Caenorhabditis elegans fubl-2 (K Homology domain-containing protein)

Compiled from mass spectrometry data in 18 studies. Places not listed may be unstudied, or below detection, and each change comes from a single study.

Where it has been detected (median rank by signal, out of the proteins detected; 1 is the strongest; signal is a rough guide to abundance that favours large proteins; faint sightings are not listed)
gonad | rank 430 of 2500 (1 study)
embryo | rank 490 of 1900 (1 study)
whole worm | rank 440 of 1400 (1 study)
whole animal | rank 820 of 4700 (4 studies, 640 to 1100)
young adult | rank 880 of 4900 (1 study)
intestine | rank 1000 of 2100 (1 study)
whole organism | rank 1400 of 4000 (6 studies, 440 to 2500)
adult worm | rank 1100 of 2100 (1 study)
L4 larva | rank 1000 of 1700 (1 study)

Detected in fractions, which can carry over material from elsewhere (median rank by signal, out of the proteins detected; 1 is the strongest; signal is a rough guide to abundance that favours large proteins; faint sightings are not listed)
whole-animal lysate, soluble fraction | rank 700 of 4000 (1 study)

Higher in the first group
single whole adult Caenorhabditis elegans worms | adult day 10 vs adult day 5 | 1.8-fold (n=10)

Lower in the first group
single whole adult Caenorhabditis elegans worms | adult day 5 vs adult day 1 | 1.9-fold (n=11)

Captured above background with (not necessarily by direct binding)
RNA pull-downs from UV-crosslinked young adult Caenorhabditis elegans lysates | gfp::lin-41 mRNA pulldown vs no-target control | quantified only in gfp::lin-41 mRNA (n=3)
RNA pull-downs from UV-crosslinked young adult Caenorhabditis elegans lysates | gld-1::gfp mRNA pulldown vs no-target control | quantified only in gld-1::gfp mRNA (n=3)
RNA pull-downs of endogenous transcripts from UV-crosslinked young adult Caenorhabditis elegans N2 lysates | alg-1 mRNA pulldown vs no-target control | 4.9-fold (n=3)
RNA pull-downs of endogenous transcripts from UV-crosslinked young adult Caenorhabditis elegans N2 lysates | gld-1 mRNA pulldown vs no-target control | 6.7-fold (n=2)
streptavidin pull-downs from Caenorhabditis elegans worms | UFD-3 TurboID pull-down vs no TurboID control | 4-fold (n=3)
oligo(dT) pull-downs from young adult wild-type Caenorhabditis elegans worms | UV-crosslinked vs non-crosslinked oligo(dT) capture, wild type | 24-fold (n=2)
oligo(dT) pull-downs from young adult vhl-1(ok161) mutant Caenorhabditis elegans worms | UV-crosslinked vs non-crosslinked oligo(dT) capture, vhl-1(ok161) mutant | 19-fold (n=2)

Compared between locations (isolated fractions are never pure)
Caenorhabditis elegans | gonad vs intestine, single-worm tissue | 3.8-fold higher (n=6)
Caenorhabditis elegans | gonad vs intestine, tissue pooled from five worms | 1.7-fold higher (n=4)
Caenorhabditis elegans | gonad vs intestine | 4.6-fold higher (n=3)